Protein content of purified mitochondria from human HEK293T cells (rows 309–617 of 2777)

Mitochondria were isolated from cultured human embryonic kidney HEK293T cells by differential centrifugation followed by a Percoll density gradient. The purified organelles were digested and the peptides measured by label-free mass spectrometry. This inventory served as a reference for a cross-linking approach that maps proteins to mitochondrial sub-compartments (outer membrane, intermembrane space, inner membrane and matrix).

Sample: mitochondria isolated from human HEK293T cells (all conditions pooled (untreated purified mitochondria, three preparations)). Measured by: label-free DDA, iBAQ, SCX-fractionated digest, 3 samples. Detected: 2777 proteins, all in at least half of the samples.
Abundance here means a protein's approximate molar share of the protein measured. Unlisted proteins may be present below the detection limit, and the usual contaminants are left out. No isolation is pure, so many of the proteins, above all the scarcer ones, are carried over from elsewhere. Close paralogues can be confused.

YARS2 (Tyrosine--tRNA ligase, mitochondrial) [0.068%, usual location: mitochondrion]
NFU1 (NFU1 iron-sulfur cluster scaffold homolog, mitochondrial) [0.068%, usual location: mitochondrion and cytoplasm]
CTSD (Cathepsin D) [0.068%, usual location: lysosome and melanosome]
CHCHD1 (Small ribosomal subunit protein mS37) [0.067%, usual location: mitochondrion and nucleus]
MRPL9 (Large ribosomal subunit protein bL9m) [0.067%, usual location: mitochondrion]
SLC3A2 (Amino acid transporter heavy chain SLC3A2) [0.067%, usual location: apical cell membrane and cell membrane]
MRPS28 (Small ribosomal subunit protein bS1m) [0.067%, usual location: mitochondrion]
PHGDH (D-3-phosphoglycerate dehydrogenase) [0.067%]
TIMM23/TIMM23B (Mitochondrial import inner membrane translocase subunit Tim23) [0.067%, usual location: mitochondrion]
MRPS9 (Small ribosomal subunit protein uS9m) [0.066%, usual location: mitochondrion]
ALDH9A1 (4-trimethylaminobutyraldehyde dehydrogenase) [0.066%, usual location: cytoplasm and cytosol]
NNT (NAD(P) transhydrogenase, mitochondrial) [0.066%, usual location: mitochondrion]
ARF1/ARF3 (ADP-ribosylation factor 1) [0.066%, usual location: Golgi and synapse]
HIGD1A (HIG1 domain family member 1A, mitochondrial) [0.066%, usual location: mitochondrion]
NDUFA11 (NADH dehydrogenase [ubiquinone] 1 alpha subcomplex subunit 11) [0.065%, usual location: mitochondrion]
YWHAB (14-3-3 protein beta/alpha) [0.065%, usual location: cytoplasm and melanosome]
NDUFS4 (NADH dehydrogenase [ubiquinone] iron-sulfur protein 4, mitochondrial) [0.065%, usual location: mitochondrion]
NDUFB11 (NADH dehydrogenase [ubiquinone] 1 beta subcomplex subunit 11, mitochondrial) [0.065%, usual location: mitochondrion]
POLDIP2 (Polymerase delta-interacting protein 2) [0.065%, usual location: mitochondrion and nucleus]
GSTK1 (Glutathione S-transferase kappa 1) [0.065%, usual location: peroxisome]
RPSA (Small ribosomal subunit protein uS2) [0.065%, usual location: cell membrane and cytoplasm]
ATPAF1 (ATP synthase mitochondrial F1 complex assembly factor 1) [0.065%, usual location: mitochondrion]
NDUFB5 (NADH dehydrogenase [ubiquinone] 1 beta subcomplex subunit 5, mitochondrial) [0.065%, usual location: mitochondrion]
AFG3L2 (Mitochondrial inner membrane m-AAA protease component AFG3L2) [0.064%, usual location: mitochondrion]
MRPL28 (Large ribosomal subunit protein bL28m) [0.064%, usual location: mitochondrion]
IVD (Isovaleryl-CoA dehydrogenase, mitochondrial) [0.064%, usual location: mitochondrion]
MRPL39 (Large ribosomal subunit protein mL39) [0.064%, usual location: mitochondrion]
UQCR10 (Cytochrome b-c1 complex subunit 9) [0.063%, usual location: mitochondrion]
MRPL19 (Large ribosomal subunit protein bL19m) [0.063%, usual location: mitochondrion]
ATP5MJ (ATP synthase F(0) complex subunit j, mitochondrial) [0.063%, usual location: mitochondrion]
RPL12 (Large ribosomal subunit protein uL11) [0.063%, usual location: cytoplasm]
ACADSB (Short/branched chain specific acyl-CoA dehydrogenase, mitochondrial) [0.063%, usual location: mitochondrion]
SLC25A24 (Mitochondrial adenyl nucleotide antiporter SLC25A24) [0.062%, usual location: mitochondrion]
HCCS (Holocytochrome c-type synthase) [0.062%, usual location: mitochondrion and membrane]
GRHPR (Glyoxylate reductase/hydroxypyruvate reductase) [0.062%]
NDUFAF4 (NADH dehydrogenase [ubiquinone] 1 alpha subcomplex assembly factor 4) [0.062%, usual location: mitochondrion and membrane]
ALDH1L2 (Mitochondrial 10-formyltetrahydrofolate dehydrogenase) [0.062%, usual location: mitochondrion]
GADD45GIP1 (Large ribosomal subunit protein mL64) [0.062%, usual location: mitochondrion and nucleus]
BSG (Basigin) [0.062%, usual location: melanosome and cell membrane]
CD81 (CD81 antigen) [0.061%, usual location: cell membrane and basolateral cell membrane]
NPC2 (NPC intracellular cholesterol transporter 2) [0.061%, usual location: secreted and endoplasmic reticulum]
CPT2 (Carnitine O-palmitoyltransferase 2, mitochondrial) [0.061%, usual location: mitochondrion]
FXN (Frataxin, mitochondrial) [0.061%, usual location: mitochondrion and cytoplasm]
NIPSNAP2 (Protein NipSnap homolog 2) [0.06%, usual location: mitochondrion]
DNAJA3 (DnaJ homolog subfamily A member 3, mitochondrial) [0.06%, usual location: mitochondrion and cytoplasm]
VIM (Vimentin) [0.06%, usual location: cytoplasm and cytoskeleton]
MICOS13 (MICOS complex subunit MIC13) [0.06%, usual location: mitochondrion]
MRPS2 (Small ribosomal subunit protein uS2m) [0.06%, usual location: mitochondrion]
PGRMC1 (Membrane-associated progesterone receptor component 1) [0.059%, usual location: microsome membrane and smooth endoplasmic reticulum membrane]
MRPS30 (Large ribosomal subunit protein mL65) [0.059%, usual location: mitochondrion]
RAN (GTP-binding nuclear protein Ran) [0.059%, usual location: nucleus and cytoplasm]
RPL5 (Large ribosomal subunit protein uL18) [0.059%, usual location: cytoplasm and nucleus]
COX7A2L (Cytochrome c oxidase subunit 7A2-like, mitochondrial) [0.058%, usual location: mitochondrion]
TXN2 (Thioredoxin, mitochondrial) [0.058%, usual location: mitochondrion]
ECI2 (Enoyl-CoA delta isomerase 2) [0.058%, usual location: mitochondrion and peroxisome]
GLS (Glutaminase kidney isoform, mitochondrial) [0.058%, usual location: mitochondrion and cytoplasm]
YWHAQ (14-3-3 protein theta) [0.058%, usual location: cytoplasm]
RPL8 (Large ribosomal subunit protein uL2) [0.057%, usual location: cytoplasm]
FAHD1 (Oxaloacetate tautomerase FAHD1, mitochondrial) [0.057%, usual location: mitochondrion and cytoplasm]
CHCHD10 (Coiled-coil-helix-coiled-coil-helix domain-containing protein 10, mitochondrial) [0.057%, usual location: mitochondrion]
MRPL38 (Large ribosomal subunit protein mL38) [0.057%, usual location: mitochondrion]
GCDH (Glutaryl-CoA dehydrogenase, mitochondrial) [0.057%, usual location: mitochondrion]
HSP90B1 (Endoplasmin) [0.057%, usual location: endoplasmic reticulum and sarcoplasmic reticulum lumen]
ARHGDIA (Rho GDP-dissociation inhibitor 1) [0.056%, usual location: cytoplasm]
MRPS5 (Small ribosomal subunit protein uS5m) [0.056%, usual location: mitochondrion]
NACA (Nascent polypeptide-associated complex subunit alpha) [0.056%, usual location: cytoplasm and nucleus]
TXN (Thioredoxin) [0.056%, usual location: nucleus and cytoplasm]
FAM136A (Protein FAM136A) [0.056%]
PARK7 (Parkinson disease protein 7) [0.055%, usual location: cell membrane and cytoplasm]
GPT2 (Alanine aminotransferase 2) [0.055%]
RPL7A (Large ribosomal subunit protein eL8) [0.055%, usual location: cytoplasm]
OGDH (2-oxoglutarate dehydrogenase complex component E1) [0.055%, usual location: mitochondrion and nucleus]
RHOA (Transforming protein RhoA) [0.054%, usual location: cell membrane and cytoplasm]
MRPL22 (Large ribosomal subunit protein uL22m) [0.054%, usual location: mitochondrion]
ATP1B3 (Sodium/potassium-transporting ATPase subunit beta-3) [0.054%, usual location: apical cell membrane and basolateral cell membrane]
RAB7A (Ras-related protein Rab-7a) [0.054%, usual location: cytoplasmic vesicle and phagosome membrane]
NDUFS7 (NADH dehydrogenase [ubiquinone] iron-sulfur protein 7, mitochondrial) [0.054%, usual location: mitochondrion]
AK3 (GTP:AMP phosphotransferase AK3, mitochondrial) [0.054%, usual location: mitochondrion]
RPL7 (Large ribosomal subunit protein uL30) [0.053%, usual location: cytoplasm]
HIBCH (3-hydroxyisobutyryl-CoA hydrolase, mitochondrial) [0.053%, usual location: mitochondrion]
APOO (MICOS complex subunit MIC26) [0.053%, usual location: mitochondrion and secreted]
MRPS12 (Small ribosomal subunit protein uS12m) [0.053%, usual location: mitochondrion]
MRPL3 (Large ribosomal subunit protein uL3m) [0.053%, usual location: mitochondrion]
SLC35A4 (SLC35A4 upstream open reading frame protein) [0.052%, usual location: mitochondrion]
DHX30 (ATP-dependent RNA helicase DHX30) [0.052%, usual location: cytoplasm and mitochondrion]
RPL17 (Large ribosomal subunit protein uL22) [0.051%, usual location: cytoplasm]
RPL13 (Large ribosomal subunit protein eL13) [0.051%, usual location: cytoplasm]
RPL18 (Large ribosomal subunit protein eL18) [0.051%, usual location: cytoplasm and cytosol]
CLPX (ATP-dependent clpX-like chaperone, mitochondrial) [0.051%, usual location: mitochondrion]
RPS12 (Small ribosomal subunit protein eS12) [0.051%, usual location: cytoplasm and nucleus]
ACADS (Short-chain specific acyl-CoA dehydrogenase, mitochondrial) [0.051%, usual location: mitochondrion]
PGK1 (Phosphoglycerate kinase 1) [0.051%, usual location: cytoplasm and cytosol]
IBA57 (Iron-sulfur cluster assembly factor IBA57, mitochondrial) [0.05%, usual location: mitochondrion]
RPS21 (Small ribosomal subunit protein eS21) [0.05%, usual location: cytoplasm and cytosol]
PRDX2 (Peroxiredoxin-2) [0.05%, usual location: cytoplasm]
MRPL33 (Large ribosomal subunit protein bL33m) [0.05%, usual location: mitochondrion]
RPL22 (Large ribosomal subunit protein eL22) [0.05%, usual location: cytoplasm]
LAMTOR1 (Ragulator complex protein LAMTOR1) [0.05%, usual location: lysosome and late endosome membrane]
MRPL32 (Large ribosomal subunit protein bL32m) [0.05%, usual location: mitochondrion]
MRPL43 (Large ribosomal subunit protein mL43) [0.05%, usual location: mitochondrion]
FECH (Ferrochelatase, mitochondrial) [0.049%, usual location: mitochondrion]
RPS25 (Small ribosomal subunit protein eS25) [0.049%, usual location: cytoplasm]
MACROD1 (ADP-ribose glycohydrolase MACROD1) [0.049%, usual location: nucleus]
SCO1 (Protein SCO1 homolog, mitochondrial) [0.049%, usual location: mitochondrion]
SARS2 (Serine--tRNA ligase, mitochondrial) [0.049%, usual location: mitochondrion]
COA4 (Cytochrome c oxidase assembly factor 4 homolog, mitochondrial) [0.048%, usual location: mitochondrion]
RIDA (2-iminobutanoate/2-iminopropanoate deaminase) [0.048%, usual location: cytoplasm and nucleus]
PPIB (Peptidyl-prolyl cis-trans isomerase B) [0.048%, usual location: virion and endoplasmic reticulum]
TARS2 (Threonine--tRNA ligase, mitochondrial) [0.048%, usual location: mitochondrion]
ACTN4 (Alpha-actinin-4) [0.047%, usual location: nucleus and cytoplasm]
SLC1A5 (Neutral amino acid transporter B(0)) [0.047%, usual location: cell membrane and melanosome]
CCT2 (T-complex protein 1 subunit beta) [0.047%, usual location: cytoplasm]
SLC16A1 (Monocarboxylate transporter 1) [0.047%, usual location: cell membrane and basolateral cell membrane]
NFS1 (Cysteine desulfurase) [0.047%, usual location: mitochondrion and cytoplasm]
OCIAD1 (OCIA domain-containing protein 1) [0.047%, usual location: endosome]
MRPS18C (Small ribosomal subunit protein bS18m) [0.047%, usual location: mitochondrion]
PGAM1 (Phosphoglycerate mutase 1) [0.047%]
DNAJC19 (Mitochondrial import inner membrane translocase subunit TIM14) [0.047%, usual location: mitochondrion]
LYPLA1 (Acyl-protein thioesterase 1) [0.047%, usual location: cytoplasm and cell membrane]
RPL6 (Large ribosomal subunit protein eL6) [0.046%, usual location: cytoplasm and cytosol]
SLC25A22 (Mitochondrial glutamate carrier 1) [0.046%, usual location: mitochondrion]
COA7 (Cytochrome c oxidase assembly factor 7) [0.046%, usual location: mitochondrion]
MRPS15 (Small ribosomal subunit protein uS15m) [0.046%, usual location: mitochondrion]
RPL23A (Large ribosomal subunit protein uL23) [0.046%, usual location: cytoplasm and nucleus]
SUPV3L1 (ATP-dependent RNA helicase SUPV3L1, mitochondrial) [0.046%, usual location: nucleus and mitochondrion]
RPL21 (Large ribosomal subunit protein eL21) [0.046%, usual location: cytoplasm and cytosol]
MRPL42 (Large ribosomal subunit protein mL42) [0.046%, usual location: mitochondrion]
MRPL18 (Large ribosomal subunit protein uL18m) [0.046%, usual location: mitochondrion]
RPL31 (Large ribosomal subunit protein eL31) [0.046%, usual location: cytoplasm]
SAMM50 (Sorting and assembly machinery component 50 homolog) [0.046%, usual location: mitochondrion and cytoplasm]
LRRC59 (Leucine-rich repeat-containing protein 59) [0.046%, usual location: microsome membrane and endoplasmic reticulum]
OXA1L (Mitochondrial inner membrane protein OXA1L) [0.046%, usual location: mitochondrion]
BCKDHA (2-oxoisovalerate dehydrogenase subunit alpha, mitochondrial) [0.045%, usual location: mitochondrion]
DCXR (L-xylulose reductase) [0.045%, usual location: membrane]
COQ8A (Atypical kinase COQ8A, mitochondrial) [0.045%, usual location: mitochondrion]
GSTP1 (Glutathione S-transferase P) [0.045%, usual location: cytoplasm and mitochondrion]
AARS2 (Alanine--tRNA ligase, mitochondrial) [0.045%, usual location: mitochondrion]
HEXB (Beta-hexosaminidase subunit beta) [0.044%, usual location: lysosome and cytoplasmic vesicle]
CANX (Calnexin) [0.044%, usual location: endoplasmic reticulum and mitochondrion]
CLPB (Mitochondrial disaggregase) [0.044%, usual location: mitochondrion]
COX6A1 (Cytochrome c oxidase subunit 6A1, mitochondrial) [0.044%, usual location: mitochondrion]
TBCA (Tubulin-specific chaperone A) [0.044%, usual location: cytoplasm and cytoskeleton]
ALDH5A1 (Succinate-semialdehyde dehydrogenase, mitochondrial) [0.043%, usual location: mitochondrion]
BAK1 (Bcl-2 homologous antagonist/killer) [0.043%, usual location: mitochondrion]
PCMT1 (Protein-L-isoaspartate(D-aspartate) O-methyltransferase) [0.043%, usual location: cytoplasm and cytosol]
PAICS (Bifunctional phosphoribosylaminoimidazole carboxylase/phosphoribosylaminoimidazole succinocarboxamide synthetase) [0.043%]
TBRG4 (FAST kinase domain-containing protein 4) [0.043%, usual location: mitochondrion]
ATAD3B (ATPase family AAA domain-containing protein 3B) [0.043%, usual location: mitochondrion]
RPL14 (Large ribosomal subunit protein eL14) [0.043%, usual location: cytoplasm]
PDHX (Pyruvate dehydrogenase protein X component, mitochondrial) [0.043%, usual location: mitochondrion]
RPL27A (Large ribosomal subunit protein uL15) [0.043%, usual location: cytoplasm]
RPL30 (Large ribosomal subunit protein eL30) [0.042%, usual location: cytoplasm]
NT5DC2 (5'-nucleotidase domain-containing protein 2) [0.042%, usual location: cytoplasm]
NAP1L1 (Nucleosome assembly protein 1-like 1) [0.042%, usual location: nucleus and melanosome]
COX20 (Cytochrome c oxidase assembly protein COX20, mitochondrial) [0.042%, usual location: mitochondrion]
PTRH2 (Peptidyl-tRNA hydrolase 2, mitochondrial) [0.042%, usual location: mitochondrion]
PTGES3 (Prostaglandin E synthase 3) [0.042%, usual location: cytoplasm]
MRPL20 (Large ribosomal subunit protein bL20m) [0.042%, usual location: mitochondrion]
PDIA3 (Protein disulfide-isomerase A3) [0.042%, usual location: endoplasmic reticulum and melanosome]
PTCD1 (Pentatricopeptide repeat-containing protein 1, mitochondrial) [0.042%, usual location: mitochondrion]
LARS2 (Leucine--tRNA ligase, mitochondrial) [0.041%, usual location: mitochondrion]
TXNRD2 (Thioredoxin reductase 2, mitochondrial) [0.041%, usual location: mitochondrion]
CCT3 (T-complex protein 1 subunit gamma) [0.041%, usual location: cytoplasm]
COQ9 (Ubiquinone biosynthesis protein COQ9, mitochondrial) [0.041%, usual location: mitochondrion]
RPL29 (Large ribosomal subunit protein eL29) [0.041%, usual location: cytoplasm]
RPL10A (Large ribosomal subunit protein uL1) [0.041%, usual location: cytoplasm]
RPS20 (Small ribosomal subunit protein uS10) [0.041%, usual location: cytoplasm]
MCAT (Malonyl-CoA-acyl carrier protein transacylase, mitochondrial) [0.041%, usual location: mitochondrion]
RPL4 (Large ribosomal subunit protein uL4) [0.04%, usual location: cytoplasm]
RPS18 (Small ribosomal subunit protein uS13) [0.04%, usual location: cytoplasm]
BCKDHB (2-oxoisovalerate dehydrogenase subunit beta, mitochondrial) [0.04%, usual location: mitochondrion]
MRPL30 (Large ribosomal subunit protein uL30m) [0.04%, usual location: mitochondrion]
CCDC51 (Mitochondrial potassium channel) [0.04%, usual location: mitochondrion]
CCT6A (T-complex protein 1 subunit zeta) [0.04%, usual location: cytoplasm]
MRPL51 (Large ribosomal subunit protein mL51) [0.04%, usual location: mitochondrion]
RPS27 (Small ribosomal subunit protein eS27) [0.04%, usual location: cytoplasm and nucleus]
RPS7 (Small ribosomal subunit protein eS7) [0.04%, usual location: cytoplasm and cytoskeleton]
HARS2 (Histidine--tRNA ligase, mitochondrial) [0.039%, usual location: mitochondrion]
MRPS18A (Large ribosomal subunit protein mL66) [0.039%, usual location: mitochondrion]
ACOT9 (Acyl-coenzyme A thioesterase 9, mitochondrial) [0.039%, usual location: mitochondrion]
PLGRKT (Plasminogen receptor (KT)) [0.039%, usual location: cell membrane]
BCS1L (Mitochondrial chaperone BCS1) [0.039%, usual location: mitochondrion]
NADK2 (NAD kinase 2, mitochondrial) [0.039%, usual location: mitochondrion]
CA2 (Carbonic anhydrase 2) [0.039%, usual location: cytoplasm and cell membrane]
MSN (Moesin) [0.039%, usual location: cell membrane and cytoplasm]
MYL12A/MYL12B/MYL9 (Myosin regulatory light chain 12A) [0.039%]
NME4 (Nucleoside diphosphate kinase, mitochondrial) [0.039%, usual location: mitochondrion]
FDXR (NADPH:adrenodoxin oxidoreductase, mitochondrial) [0.039%, usual location: mitochondrion]
RPL10 (Large ribosomal subunit protein uL16) [0.039%, usual location: cytoplasm]
GLO1 (Lactoylglutathione lyase) [0.039%]
EZR (Ezrin) [0.039%, usual location: apical cell membrane and cell projection]
PEBP1 (Phosphatidylethanolamine-binding protein 1) [0.038%, usual location: cytoplasm]
RPS17 (Small ribosomal subunit protein eS17) [0.038%, usual location: cytoplasm and nucleus]
NDUFB7 (NADH dehydrogenase [ubiquinone] 1 beta subcomplex subunit 7) [0.038%, usual location: mitochondrion]
RPL3 (Large ribosomal subunit protein uL3) [0.038%, usual location: nucleus and nucleolus]
OPA1 (Dynamin-like GTPase OPA1, mitochondrial) [0.038%, usual location: mitochondrion]
RPS4X (Small ribosomal subunit protein eS4, X isoform) [0.038%, usual location: cytoplasm and nucleus]
GNB2 (Guanine nucleotide-binding protein G(I)/G(S)/G(T) subunit beta-2) [0.037%, usual location: cytoplasm and perinuclear region]
CACYBP (Calcyclin-binding protein) [0.037%, usual location: nucleus and cytoplasm]
TIMM10B (Mitochondrial import inner membrane translocase subunit Tim10 B) [0.037%, usual location: mitochondrion]
CHCHD6 (MICOS complex subunit MIC25) [0.037%, usual location: mitochondrion]
PDIA6 (Protein disulfide-isomerase A6) [0.037%, usual location: endoplasmic reticulum and cell membrane]
SCO2 (Protein SCO2 homolog, mitochondrial) [0.037%, usual location: mitochondrion]
ERAL1 (GTPase Era, mitochondrial) [0.037%, usual location: mitochondrion]
CCT8 (T-complex protein 1 subunit theta) [0.037%, usual location: cytoplasm and cytoskeleton]
MKKS (Alternative protein MKKS) [0.037%]
CPVL (Probable serine carboxypeptidase CPVL) [0.037%]
ALDH6A1 (Methylmalonate-semialdehyde/malonate-semialdehyde dehydrogenase [acylating], mitochondrial) [0.036%, usual location: mitochondrion]
GATC (Glutamyl-tRNA(Gln) amidotransferase subunit C, mitochondrial) [0.036%, usual location: mitochondrion]
SCPEP1 (Retinoid-inducible serine carboxypeptidase) [0.036%, usual location: secreted]
CALR (Calreticulin) [0.036%, usual location: endoplasmic reticulum and cytoplasm]
RPS3 (Small ribosomal subunit protein uS3) [0.036%, usual location: cytoplasm and nucleus]
TST (Thiosulfate sulfurtransferase) [0.036%, usual location: mitochondrion]
TMEM70 (Transmembrane protein 70, mitochondrial) [0.036%, usual location: mitochondrion]
CHCHD5 (Coiled-coil-helix-coiled-coil-helix domain-containing protein 5) [0.036%, usual location: mitochondrion]
RACK1 (Small ribosomal subunit protein RACK1) [0.036%, usual location: cell membrane and cytoplasm]
RPL36 (Large ribosomal subunit protein eL36) [0.036%, usual location: cytoplasm and cytosol]
RPS6 (Small ribosomal subunit protein eS6) [0.036%, usual location: cytoplasm and nucleus]
BCAT2 (Branched-chain-amino-acid aminotransferase, mitochondrial) [0.036%, usual location: mitochondrion]
COQ5 (2-methoxy-6-polyprenyl-1,4-benzoquinol methylase, mitochondrial) [0.036%, usual location: mitochondrion]
TPM4 (Tropomyosin alpha-4 chain) [0.036%, usual location: cytoplasm and cytoskeleton]
BOLA3 (BolA-like protein 3) [0.036%, usual location: mitochondrion]
RPL23 (Large ribosomal subunit protein uL14) [0.035%, usual location: cytoplasm]
GARS1 (Glycine--tRNA ligase) [0.035%, usual location: cytoplasm and cell projection]
PDE12 (2',5'-phosphodiesterase 12) [0.035%, usual location: mitochondrion]
PRDX6 (Peroxiredoxin-6) [0.035%, usual location: cytoplasm and lysosome]
PTGES2 (Prostaglandin E synthase 2) [0.035%, usual location: Golgi and cytoplasm]
CYB5R1 (NADH-cytochrome b5 reductase 1) [0.035%, usual location: membrane]
TIMM17B (Mitochondrial import inner membrane translocase subunit Tim17-B) [0.035%, usual location: mitochondrion]
GPD2 (Glycerol-3-phosphate dehydrogenase, mitochondrial) [0.035%, usual location: mitochondrion]
LAMTOR2 (Ragulator complex protein LAMTOR2) [0.035%, usual location: late endosome membrane and lysosome]
LYRM4 (LYR motif-containing protein 4) [0.035%, usual location: mitochondrion and nucleus]
GCAT (2-amino-3-ketobutyrate coenzyme A ligase, mitochondrial) [0.035%, usual location: mitochondrion and nucleus]
AKR1B1 (Aldo-keto reductase family 1 member B1) [0.035%, usual location: cytoplasm]
RPS9 (Small ribosomal subunit protein uS4) [0.035%, usual location: cytoplasm and nucleus]
CD99 (CD99 antigen) [0.035%, usual location: membrane]
TPM3 (Tropomyosin alpha-3 chain) [0.035%, usual location: cytoplasm and cytoskeleton]
ECSIT (Evolutionarily conserved signaling intermediate in Toll pathway, mitochondrial) [0.035%, usual location: cytoplasm and nucleus]
SDR39U1 (Epimerase family protein SDR39U1) [0.034%]
CBR4 (3-oxoacyl-[acyl-carrier-protein] reductase) [0.034%, usual location: mitochondrion]
TCP1 (T-complex protein 1 subunit alpha) [0.034%, usual location: cytoplasm and cytosol]
ANXA2/ANXA2P2 (Annexin A2) [0.034%, usual location: secreted and extracellular space]
RAB11B/RAB11A (Ras-related protein Rab-11B) [0.034%, usual location: recycling endosome membrane and cytoplasmic vesicle]
MGST3 (Glutathione S-transferase 3, mitochondrial) [0.034%, usual location: mitochondrion]
ST13/ST13P5/ST13P4 (Hsc70-interacting protein) [0.034%, usual location: cytoplasm]
DECR1 (2,4-dienoyl-CoA reductase [(3E)-enoyl-CoA-producing], mitochondrial) [0.034%, usual location: mitochondrion]
YBX1 (Y-box-binding protein 1) [0.033%, usual location: cytoplasm and nucleus]
GLDC (Glycine dehydrogenase (decarboxylating), mitochondrial) [0.033%, usual location: mitochondrion]
EEF1G (Elongation factor 1-gamma) [0.033%]
NPM1 (Nucleophosmin) [0.033%, usual location: nucleus and nucleolus]
MMUT (Methylmalonyl-CoA mutase, mitochondrial) [0.033%, usual location: mitochondrion and cytoplasm]
ACADVL (Very long-chain specific acyl-CoA dehydrogenase, mitochondrial) [0.033%, usual location: mitochondrion]
MRPL34 (Large ribosomal subunit protein bL34m) [0.033%, usual location: mitochondrion]
RPS3A (Small ribosomal subunit protein eS1) [0.033%, usual location: cytoplasm and nucleus]
TSPO (Translocator protein) [0.033%, usual location: mitochondrion]
FAHD2A (Oxaloacetate tautomerase FAHD2A, mitochondrial) [0.033%, usual location: mitochondrion]
RPL32 (Large ribosomal subunit protein eL32) [0.033%, usual location: cytoplasm]
TIMMDC1 (Complex I assembly factor TIMMDC1, mitochondrial) [0.033%, usual location: mitochondrion]
STIP1 (Stress-induced-phosphoprotein 1) [0.032%, usual location: cytoplasm and nucleus]
CCT5 (T-complex protein 1 subunit epsilon) [0.032%, usual location: cytoplasm and cytoskeleton]
PA2G4 (Proliferation-associated protein 2G4) [0.032%, usual location: cytoplasm and nucleus]
NAXE (NAD(P)H-hydrate epimerase) [0.032%, usual location: mitochondrion and secreted]
TFB1M (Dimethyladenosine transferase 1, mitochondrial) [0.032%, usual location: mitochondrion]
CAPZA1 (F-actin-capping protein subunit alpha-1) [0.032%, usual location: cytoplasm and cytoskeleton]
RAP1B (Ras-related protein Rap-1b) [0.032%, usual location: cell membrane and cytoplasm]
WARS2 (Tryptophan--tRNA ligase, mitochondrial) [0.032%, usual location: mitochondrion]
LAMP1 (Lysosome-associated membrane glycoprotein 1) [0.032%, usual location: lysosome and endosome membrane]
OXSM (3-oxoacyl-[acyl-carrier-protein] synthase, mitochondrial) [0.032%, usual location: mitochondrion]
RAB1B (Ras-related protein Rab-1B) [0.032%, usual location: cytoplasm and membrane]
EEF1D (Elongation factor 1-delta) [0.032%, usual location: nucleus]
CTSC (Dipeptidyl peptidase 1) [0.032%, usual location: lysosome]
HSD17B8 ((3R)-3-hydroxyacyl-CoA dehydrogenase) [0.031%, usual location: mitochondrion]
RNASET2 (Ribonuclease T2) [0.031%, usual location: secreted and lysosome]
CCT7 (T-complex protein 1 subunit eta) [0.031%, usual location: cytoplasm]
RAC1/RAC2 (Ras-related C3 botulinum toxin substrate 1) [0.031%, usual location: cell membrane and melanosome]
MTX1 (Metaxin-1) [0.031%, usual location: membrane and mitochondrion]
GTPBP10 (GTP-binding protein 10) [0.031%, usual location: nucleus and nucleolus]
ATAD1 (Outer mitochondrial transmembrane helix translocase) [0.031%, usual location: mitochondrion and peroxisome]
RPS13 (Small ribosomal subunit protein uS15) [0.031%, usual location: cytoplasm and nucleus]
HEXA (Beta-hexosaminidase subunit alpha) [0.031%, usual location: lysosome]
ACOT2/ACOT1 (Acyl-coenzyme A thioesterase 2, mitochondrial) [0.031%, usual location: mitochondrion]
RPL19 (Large ribosomal subunit protein eL19) [0.031%, usual location: cytoplasm]
PRDX4 (Peroxiredoxin-4) [0.031%, usual location: cytoplasm and endoplasmic reticulum]
DNAJC11 (DnaJ homolog subfamily C member 11) [0.031%, usual location: mitochondrion]
SCARB2 (Lysosome membrane protein 2) [0.03%, usual location: lysosome]
DMAC1 (Distal membrane-arm assembly complex protein 1) [0.03%, usual location: mitochondrion]
FKBP1A (Peptidyl-prolyl cis-trans isomerase FKBP1A) [0.03%, usual location: cytoplasm and cytosol]
RPL9 (Large ribosomal subunit protein uL6) [0.03%, usual location: cytoplasm]
LGMN (Legumain) [0.03%, usual location: lysosome]
PPA1 (Inorganic pyrophosphatase) [0.03%, usual location: cytoplasm]
ABHD11 (sn-1-specific diacylglycerol lipase ABHD11) [0.03%, usual location: mitochondrion]
NDUFC1 (NADH dehydrogenase [ubiquinone] 1 subunit C1, mitochondrial) [0.03%, usual location: mitochondrion]
RPS26/RPS26P11 (Small ribosomal subunit protein eS26) [0.03%, usual location: cytoplasm and cytosol]
RPL26L1 (Ribosomal protein uL24-like) [0.03%]
CDC42 (Cell division control protein 42 homolog) [0.03%, usual location: cell membrane and cytoplasm]
MYH9 (Myosin-9) [0.03%, usual location: cytoplasm and cytoskeleton]
GSR (Glutathione reductase, mitochondrial) [0.03%, usual location: mitochondrion and cytoplasm]
PPT1 (Palmitoyl-protein thioesterase 1) [0.03%, usual location: lysosome and secreted]
ETFDH (Electron transfer flavoprotein-ubiquinone oxidoreductase, mitochondrial) [0.03%, usual location: mitochondrion]
RPUSD3 (Mitochondrial mRNA pseudouridine synthase RPUSD3) [0.03%, usual location: mitochondrion]
TRIAP1 (TP53-regulated inhibitor of apoptosis 1) [0.03%, usual location: mitochondrion]
RPL27 (Large ribosomal subunit protein eL27) [0.029%, usual location: cytoplasm and cytosol]
CTSB (Cathepsin B) [0.029%, usual location: lysosome and melanosome]
LAMP2 (Lysosome-associated membrane glycoprotein 2) [0.029%, usual location: lysosome and endosome membrane]
RPS19 (Small ribosomal subunit protein eS19) [0.029%, usual location: cytoplasm and nucleus]
RPL15 (Large ribosomal subunit protein eL15) [0.029%, usual location: cytoplasm]
RPL28 (Large ribosomal subunit protein eL28) [0.029%, usual location: cytoplasm]
EEF1B2 (Elongation factor 1-beta) [0.029%]
CCT4 (T-complex protein 1 subunit delta) [0.029%, usual location: cytoplasm and melanosome]